## Homo sapiens Small ribosomal subunit protein mS25 (MRPS25) (entries 1 to 223 of 670)

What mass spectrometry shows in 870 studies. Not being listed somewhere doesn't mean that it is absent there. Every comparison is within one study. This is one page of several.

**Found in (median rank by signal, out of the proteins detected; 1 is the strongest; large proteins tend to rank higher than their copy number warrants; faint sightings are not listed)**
* MDA-MB-415 cells; #660 of 4000 (1 study)
* glioblastoma primary cells; #730 of 3200 (1 study)
* VL-17A cells; #1100 of 6100 (1 study)
* valve interstitial cells; #1300 of 7600 (1 study)
* cancer cell lines; #1300 of 6900 (2 studies, 300 to 2300)
* iPSC-derived endothelial cells; #1400 of 6700 (1 study)
* BE(2)-C cells; #1500 of 7400 (1 study)
* prostate tumor orthograft (Homo sapiens with Mus musculus); #1000 of 3000 (1 study)
* telencephalic organoids; #1400 of 5900 (1 study)
* prostate cancer cells; #1600 of 7100 (3 studies, 1000 to 1700)
* 1BR3-hTERT cells; #1600 of 7400 (1 study)
* bladder cancer cell lines; #1300 of 4900 (1 study)
* BT-20 cells; #1500 of 6000 (2 studies, 930 to 2100)
* blastocyst; #1500 of 5800 (1 study)
* 451Lu cells; #1300 of 4000 (1 study)
* heart left ventricle; #1600 of 6800 (2 studies, 1400 to 1900)
* HCC1937 cells; #1300 of 4100 (1 study)
* H1688 cells; #940 of 2200 (1 study)
* K029A cells; #1600 of 6300 (1 study)
* proximal tubular epithelial cells; #1600 of 6400 (1 study)
* OV231 cells; #1700 of 7200 (1 study)
* PEO1 cells; #1600 of 6300 (1 study)
* Expi293F cells; #1200 of 3400 (1 study)
* HSC-6 cells; #1200 of 3200 (1 study)
* RH36 cells; #1400 of 4300 (1 study)
* SK-N-BE(2)-C cells; #1400 of 4700 (1 study)
* iPSC-derived dopaminergic neurons; #1900 of 8800 (1 study)
* bronchoalveolar lavage fluid; #1400 of 4600 (1 study)
* right atrium; #1500 of 5200 (2 studies, 1200 to 1800)
* MEG-01 cells; #1800 of 7300 (2 studies, 1800 to 1900)
* Hep3B2.1-7 cells; #1700 of 6600 (1 study)
* heart; #1400 of 4200 (3 studies, 1200 to 2200)
* A431 cells; #1700 of 6200 (4 studies, 1400 to 3700)
* occipital artery; #1400 of 4200 (1 study)
* cardiac organoids; #1600 of 5200 (2 studies, 1300 to 1900)
* acute myeloid leukemia cells; #1400 of 4300 (1 study)
* naive pluripotent stem cells; #1400 of 4300 (1 study)
* ME-1 cells; #1700 of 5800 (1 study)
* 1321N1 cells; #2300 of 11000 (1 study)
* SQ20B cells; #1300 of 3200 (1 study)
* EBC-1 cells; #1600 of 5000 (2 studies, 1500 to 1700)
* pancreatic cancer cells; #1800 of 6300 (3 studies, 1500 to 3400)
* A431/CCKBR cells; #1400 of 3500 (1 study)
* amniotic fluid cells; #1200 of 2700 (1 study)
* iPSC-derived cardiomyocytes; #1600 of 4600 (6 studies, 800 to 2400)
* LNCaP cells; #1800 of 6100 (6 studies, 1400 to 2400)
* SK-N-BE(2) cells; #1900 of 6600 (2 studies, 1300 to 2400)
* HL-60 cells; #1800 of 5700 (3 studies, 780 to 2600)
* LS180 cells; #2400 of 11000 (1 study)
* urothelial tumoroids; #1400 of 3800 (1 study)
* germinal vesicle oocytes; #1800 of 6000 (1 study)
* PSN1 cells; #2200 of 8900 (1 study)
* A549 cells (Homo sapiens with Influenza A virus); #2000 of 7100 (4 studies, 1700 to 3100)
* left ventricle; #1700 of 5000 (5 studies, 1500 to 3000)
* SK-MEL-239 cells; #1600 of 4700 (1 study)
* cultured breast cell line; #2000 of 6900 (1 study)
* skin organoid epidermis; #2000 of 7100 (1 study)
* LUHMES cells; #1600 of 4700 (2 studies, 1200 to 2100)
* MD55A3 cells; #2100 of 7700 (1 study)
* GSC456 glioblastoma stem cells; #2000 of 7000 (1 study)
* iPSC-derived astrocytes; #2000 of 6800 (4 studies, 1500 to 2900)
* stem cell-derived islets; #1700 of 4700 (1 study)
* colon goblet cells; #2000 of 6800 (1 study)
* embryonic stem cells; #2000 of 7100 (6 studies, 1200 to 4600)
* HEK293T cells; #1800 of 5600 (38 studies, middle half 1600 to 2400)
* endothelial colony forming cells; #2200 of 8300 (1 study)
* HepG2 cells; #1900 of 6000 (20 studies, middle half 1800 to 2400)
* Merkel cell carcinoma xenograft tumor (Homo sapiens with Mus musculus); #2500 of 11000 (1 study)
* myocardium; #1900 of 6000 (1 study)
* RD cells; #2200 of 7700 (2 studies, 1600 to 2800)
* brain endothelial cells; #2300 of 8500 (1 study)
* mobilized peripheral blood CD34+ cells; #2300 of 8300 (1 study)
* kidney endothelial cells; #2300 of 8500 (1 study)
* GP2d cells; #2000 of 6200 (1 study)
* CuFi-5 cells; #1500 of 3700 (1 study)
* T47D cells; #1700 of 4300 (8 studies, middle half 1300 to 2200)
* lung endothelial cells; #2300 of 8500 (1 study)
* BeWo b30 cells; #1600 of 4000 (1 study)
* H460 cells; #1800 of 4800 (2 studies, 1600 to 1900)
* SNU-423 cells; #2100 of 6600 (1 study)
* RPMI-8226 cells; #2000 of 6200 (2 studies, 1900 to 2200)
* NB1 cells; #2300 of 8300 (2 studies, 2100 to 2600)
* gastric cancer cell lines; #2200 of 7500 (1 study)
* induced hepatocytes; #2000 of 5900 (1 study)
* iPSC-derived cardiac cells; #2100 of 6800 (1 study)
* A549 cells (Homo sapiens with Human adenovirus C serotype 5); #1900 of 5600 (1 study)
* bone marrow plasma cells; #1800 of 4900 (2 studies, 1600 to 2000)
* Huh1 cells; #2000 of 5900 (2 studies, 1700 to 2400)
* leukemic stem/progenitor cells; #2300 of 7800 (1 study)
* MCF10A cells; #2100 of 6300 (7 studies, 1000 to 2900)
* adipocytes; #1500 of 3000 (1 study)
* SW620 cells; #2200 of 6500 (5 studies, 1400 to 4200)
* jejunal enterocytes; #2100 of 6200 (1 study)
* RKO cells; #2100 of 5900 (7 studies, 1700 to 3100)
* 22Rv1 cells; #1900 of 5200 (7 studies, 1600 to 2700)
* HEK293T cells (Homo sapiens with Severe acute respiratory syndrome coronavirus 2); #1900 of 5200 (1 study)
* glioma stem cells; #2300 of 7000 (3 studies, 2100 to 3300)
* pericytes (Homo sapiens with Severe acute respiratory syndrome coronavirus 2); #2200 of 6500 (1 study)
* glioblastoma stem cells; #1500 of 2900 (2 studies, 1300 to 1600)
* left atrium; #2000 of 5300 (1 study)
* A549 cells; #2200 of 6500 (23 studies, middle half 1800 to 2900)
* cultured cancer cells; #2500 of 8300 (1 study)
* OCI-AML2 cells; #2000 of 5200 (2 studies, 1200 to 2700)
* LX-2 cells; #2300 of 7300 (2 studies, 1600 to 3000)
* SK-N-SH cells; #1600 of 3300 (1 study)
* SNU-C5 cells (Homo sapiens with Escherichia coli); #2600 of 9100 (1 study)
* Caco-2 cells (Homo sapiens with Severe acute respiratory syndrome coronavirus 2); #1900 of 4900 (3 studies, 1800 to 3600)
* HSMM-C3 cells; #1700 of 4100 (1 study)
* GAMG cells; #2300 of 7000 (2 studies, 1900 to 2600)
* N/TERT-1 keratinocytes; #2300 of 6900 (1 study)
* RD cells (Homo sapiens with Enterovirus A71); #1400 of 2600 (1 study)
* cholangiocytes; #2400 of 7500 (1 study)
* MOLM-13 cells; #1900 of 4800 (4 studies, 1500 to 2600)
* H1299 cells; #2300 of 7300 (3 studies, 750 to 2300)
* right atrial appendage; #1700 of 3900 (1 study)
* SCC-25 cells; #1600 of 3300 (1 study)
* LS1034 cells; #2400 of 7900 (1 study)
* JSQ-3 cells; #1600 of 3300 (1 study)
* aortic endothelial cells; #2600 of 8600 (1 study)
* neural progenitor cells; #2400 of 7300 (3 studies, 2200 to 3700)
* trophoblast stem cells; #2000 of 5200 (2 studies, 1500 to 2600)
* SNU-C5 cells; #2500 of 8000 (1 study)
* OMM2.3 cells; #1600 of 3300 (1 study)
* HepaRG cells; #1300 of 2200 (2 studies, 1200 to 1400)
* jejunal enteroids; #2300 of 6700 (1 study)
* HPAC cells; #2200 of 6100 (1 study)
* LP-1 cells; #2600 of 8100 (1 study)
* SK-MEL-28 cells; #3000 of 11000 (1 study)
* pericytes (Homo sapiens with Human immunodeficiency virus 1 with Severe acute respiratory syndrome coronavirus 2); #2300 of 6500 (1 study)
* OCI-Ly1 cells; #2500 of 7900 (1 study)
* KM12 cells; #2100 of 5500 (2 studies, 1600 to 2600)
* PLB-985 cells; #2200 of 5900 (1 study)
* cardiac microtissue; #1600 of 3300 (1 study)
* iPSC-derived neurons; #2400 of 6800 (6 studies, 1200 to 3000)
* temporal artery; #1900 of 4200 (1 study)
* Huh7 cells (Homo sapiens with MERS coronavirus); #2400 of 6900 (1 study)
* OVCAR-3 cells; #2700 of 8700 (2 studies, 2300 to 3000)
* neurons; #2200 of 5800 (1 study)
* jejunal mucosa; #2300 of 6400 (1 study)
* liver endothelial cells; #2700 of 8400 (1 study)
* KYSE-270 cells; #2600 of 8300 (1 study)
* A2780 cells; #2500 of 7300 (3 studies, 370 to 3800)
* TIG-3 cells; #2400 of 6700 (1 study)
* MV4-11 cells; #2300 of 6300 (6 studies, 1200 to 3000)
* pericytes; #2300 of 6500 (1 study)
* MCF-7 cells; #2300 of 6100 (22 studies, middle half 1400 to 2700)
* HAP1 cells; #2500 of 7100 (11 studies, middle half 2200 to 3400)
* C-28/I2 cells; #1800 of 3800 (1 study)
* interventricular septum; #2200 of 5400 (1 study)
* SET-2 cells; #2300 of 5900 (1 study)
* iPSC-derived myoblasts; #2200 of 5700 (1 study)
* T-REx-293 cells; #2500 of 7100 (2 studies, 2400 to 2500)
* trophectoderm-like cells; #2700 of 8600 (1 study)
* SK-N-SH cells (Homo sapiens with West Nile virus); #1700 of 3200 (1 study)
* Huh7 cells; #2500 of 7300 (10 studies, middle half 1800 to 2800)
* double-positive cells; #2300 of 5800 (1 study)
* BT12 cells; #1400 of 2400 (1 study)
* urothelial tumor cells; #1800 of 3700 (1 study)
* WM239A cells; #2500 of 7200 (1 study)
* myospheres; #1500 of 2500 (1 study)
* Jurkat cells; #2500 of 6700 (12 studies, middle half 2200 to 2900)
* HEK293 cells; #2500 of 6700 (36 studies, middle half 1700 to 2800)
* SK-N-SH cells (Homo sapiens with Japanese encephalitis virus); #1700 of 3200 (1 study)
* HEK293 Flp-In cells; #2800 of 8400 (1 study)
* A375 cells; #2300 of 6000 (13 studies, middle half 1900 to 2900)
* SK-BR-3 cells; #2300 of 5600 (3 studies, 1400 to 3300)
* NALM-6 cells; #2700 of 8100 (1 study)
* NCI-H660 cells; #2900 of 9500 (1 study)
* MIA PaCa-2 cells; #2400 of 6100 (8 studies, middle half 2300 to 2800)
* VCaP cells; #2400 of 6300 (2 studies, 1900 to 2900)
* MO3.13 cells; #1700 of 3200 (1 study)
* IMR-90 cells; #2600 of 7500 (1 study)
* fibroblasts (Homo sapiens with human cytomegalovirus); #2500 of 6600 (1 study)
* BT40 cells; #2100 of 4600 (1 study)
* RCC4 cells; #2400 of 6300 (1 study)
* kidney tubulointerstitium; #2500 of 6800 (1 study)
* enteroids; #2400 of 6300 (1 study)
* colon organoids; #2300 of 5400 (2 studies)
* Huh7 xenograft tumor (Homo sapiens with Mus musculus); #2100 of 4400 (1 study)
* cardiac endothelial cells; #2800 of 8400 (1 study)
* RC-K8 cells; #2700 of 7800 (1 study)
* SK-HEP-1 cells; #1900 of 3600 (1 study)
* 2-cell embryo; #2400 of 6100 (1 study)
* AMO-1 cells; #2300 of 5300 (1 study)
* colorectal cancer organoids; #2500 of 6300 (2 studies, 2400 to 2600)
* endothelial cells; #2100 of 4300 (1 study)
* AsPC-1 cells; #2300 of 5300 (2 studies, 2200 to 2400)
* colorectal tumor; #2500 of 6100 (3 studies, 1000 to 3300)
* ChiPS4 cells; #1900 of 3900 (1 study)
* stem cell-derived cerebral organoids; #2300 of 5600 (1 study)
* induced pluripotent stem cells; #2700 of 7500 (16 studies, middle half 2000 to 3300)
* BT-549 cells; #2600 of 7000 (3 studies, 2300 to 3500)
* SEM cells; #2800 of 8100 (1 study)
* HCT116 cells; #2400 of 5700 (29 studies, middle half 2100 to 2800)
* OECM-1 cells; #2600 of 6700 (1 study)
* prostate cancer organoids; #2700 of 7100 (1 study)
* HK-2 cells; #2200 of 4600 (2 studies)
* blood outgrowth endothelial cells; #2900 of 8300 (1 study)
* HUVEC; #2800 of 7500 (4 studies, 1300 to 3800)
* HPAF-II cells; #2200 of 4900 (1 study)
* LPS141 cells; #2600 of 6600 (1 study)
* HFFF2 cells (Homo sapiens with Human betaherpesvirus 5); #2600 of 6800 (1 study)
* MM.1S cells; #2400 of 5600 (8 studies, middle half 2100 to 2600)
* A549 cells (Homo sapiens with Influenza B virus); #2300 of 5300 (1 study)
* 293T cells; #2400 of 5400 (2 studies, 1900 to 2900)
* 143B cells; #2200 of 4500 (1 study)
* SW1990 cells; #2700 of 7000 (1 study)
* HMC3 cells; #2900 of 8100 (2 studies, 1800 to 4000)
* PC-3 cells; #2600 of 6600 (8 studies, middle half 2400 to 2800)
* hepatocytes; #2300 of 5100 (3 studies, 1600 to 2400)
* OCI-AML5 cells; #2500 of 5900 (1 study)
* skeletal muscle myotubes; #1900 of 3600 (1 study)
* liver spheroids; #2500 of 5900 (1 study)
* JeKo-1 cells; #2400 of 5500 (1 study)
* HPNE cells; #2300 of 4900 (1 study)
* SD-1 cells; #2500 of 5700 (1 study)
* KG-1a cells; #2500 of 6000 (1 study)
* U251 cells; #2400 of 5400 (3 studies, 2200 to 2500)
* Huh7 cells (Homo sapiens with Severe acute respiratory syndrome coronavirus 2); #2500 of 5900 (2 studies, 2200 to 2800)
* iPS cells; #2800 of 7100 (2 studies, 2400 to 3100)
* lymphoma cell lines; #3100 of 9100 (1 study)
* HFFF-TERT fibroblasts (Homo sapiens with human cytomegalovirus); #2500 of 5800 (1 study)
* iPSC-derived macrophages; #2800 of 7200 (2 studies, 2500 to 3100)